# Sulfate adenylyltransferase subunit 2 (cysD), Escherichia coli [P21156]

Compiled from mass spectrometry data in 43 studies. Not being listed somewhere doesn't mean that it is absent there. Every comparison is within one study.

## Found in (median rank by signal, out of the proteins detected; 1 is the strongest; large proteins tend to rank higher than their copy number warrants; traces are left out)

cultured cells: no. 660 of 1700 (36 studies, middle half 400 to 1000)
biofilm: no. 1700 of 2400 (1 study)

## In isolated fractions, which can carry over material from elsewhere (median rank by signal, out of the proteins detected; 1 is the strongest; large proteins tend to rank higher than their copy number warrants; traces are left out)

cultured cells, protein aggregates: no. 170 of 2400 (1 study)
cultured cells, soluble high molecular weight fraction: no. 200 of 1800 (1 study)
cultured cells, soluble fraction: no. 470 of 2100 (1 study)
culture medium (Escherichia phage lambda with Escherichia coli): no. 430 of 1500 (1 study)

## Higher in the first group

TMN vs water control [biofilms of Escherichia coli strain Ec775]: 1.5-fold (n=4)
periplasmic hGH production (DsbA signal peptide) vs empty vector [Escherichia coli W3110 Δrha cells carrying a rhamnose-inducible expression vector, grown in LB]: 1.7-fold (n=3)
early stationary phase vs exponential phase [Escherichia coli K-12 DH5α cells grown in M9LB medium]: 1.9-fold (n=3)
early stationary phase vs exponential phase [OOPS interphase (protein-RNA adducts) from UV-cross-linked Escherichia coli K-12 DH5α cells grown in M9LB medium]: 1.5-fold (n=3)
EPEC-0 infection (2 h) vs uninfected [human SNU-C5 colorectal cancer cells]: 3.9-fold (n=2)
EPEC-1 infection (2 h) vs uninfected [human SNU-C5 colorectal cancer cells]: 22-fold (n=2)
EPEC-2 infection (2 h) vs uninfected [human SNU-C5 colorectal cancer cells]: 11-fold (n=2)
EPEC-1 TirAA infection (2 h) vs uninfected [human SNU-C5 colorectal cancer cells]: 21-fold (n=2)

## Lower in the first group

exponential phase vs lag phase [Escherichia coli K-12 DH5α cells grown in M9LB medium]: 2.2-fold (n=3)
exponential phase vs lag phase [OOPS interphase (protein-RNA adducts) from UV-cross-linked Escherichia coli K-12 DH5α cells grown in M9LB medium]: 1.4-fold (n=3)
nitroxoline-resistant mutant M7 vs wild type [Escherichia coli ATCC 25922 grown to early stationary phase in Mueller-Hinton broth]: 1.6-fold (n=4)
glucose plus casamino acids vs glucose only, wild type [Escherichia coli BW25113 cells grown in M9 minimal medium]: 2-fold (n=3)
glucose plus casamino acids vs glucose only, argR deletion [Escherichia coli BW25113 cells grown in M9 minimal medium]: 9.8-fold (n=3)
strain LY177 vs strain BW25113, both in glucose [Escherichia coli cells grown in M9 minimal medium]: 1.9-fold (n=3)

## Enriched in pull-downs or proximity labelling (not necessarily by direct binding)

DruE-3xFLAG pull-down vs untagged DruE control, both uninfected [anti-FLAG pull-downs from Escherichia coli ATCC 8739 ΔdruEH complemented with plasmid-encoded DruE]: 2.4-fold (n=3)